Alpha-fetoprotein (AFP), Gallus gallus [P84407]

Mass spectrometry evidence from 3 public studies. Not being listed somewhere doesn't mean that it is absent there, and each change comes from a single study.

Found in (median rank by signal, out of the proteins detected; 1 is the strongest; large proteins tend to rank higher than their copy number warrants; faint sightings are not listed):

• skeletal muscle | no. 15 of 1000 (1 study)
• brain | no. 96 of 6300 (1 study)
• liver | no. 120 of 1200 (1 study)

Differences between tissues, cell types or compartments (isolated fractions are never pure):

• Gallus gallus embryo cells | migrasomes (collagen) vs cell body | 6.8× higher (n=3)
• Gallus gallus embryo cells | migrasomes (trypsin) vs cell body | 5.1× higher (n=2)